Caenorhabditis elegans fmo-4 (Flavin-containing monooxygenase) [G5EDG8]

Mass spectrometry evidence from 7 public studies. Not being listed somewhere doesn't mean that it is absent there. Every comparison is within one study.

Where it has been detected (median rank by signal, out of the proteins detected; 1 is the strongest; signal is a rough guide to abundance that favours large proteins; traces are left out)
larva  no. 870 of 3300 (1 study)
whole animal  no. 3300 of 5500 (2 studies, 3200 to 3400)
young adult  no. 3200 of 5200 (2 studies, 3200 to 3300)

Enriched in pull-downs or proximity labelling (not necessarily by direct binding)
SUTU-7::TurboID pull-down vs SEC-61.B TurboID control, in streptavidin pull-downs of biotinylated proteins from whole L4/young adult Caenorhabditis elegans MP3 strain: quantified only in SUTU-7 bait (n=3)

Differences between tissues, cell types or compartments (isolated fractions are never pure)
gonad vs intestine, tissue pooled from five worms, in Caenorhabditis elegans: quantified only in gonad, 5 worms (n=4)